# Sus scrofa XP_013837334.2 – leiomodin-3

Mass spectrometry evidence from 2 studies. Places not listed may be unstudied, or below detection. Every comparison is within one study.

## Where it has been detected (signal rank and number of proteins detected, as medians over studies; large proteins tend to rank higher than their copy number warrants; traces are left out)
skeletal muscle  #630 of 1800 (2 studies)
skeletal muscle (upper arm)  #870 of 1600 (1 study)
skeletal muscle (thigh)  #910 of 1700 (1 study)